## Plasmodium falciparum PF3D7_1124900 (60S ribosomal protein L35, putative) [Q8IIB4]

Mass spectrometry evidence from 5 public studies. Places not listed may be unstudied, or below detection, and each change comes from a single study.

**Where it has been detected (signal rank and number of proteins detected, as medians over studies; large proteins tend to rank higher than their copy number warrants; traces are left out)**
stage V gametocytes	rank 210 of 2300 (1 study)
asexual blood stage (Plasmodium falciparum with Homo sapiens)	rank 360 of 5900 (1 study)
gametocytes	rank 320 of 4300 (1 study)
cultured cells	rank 330 of 3800 (2 studies, 240 to 430)
cultured cells (Plasmodium falciparum with Homo sapiens)	rank 1300 of 2500 (1 study)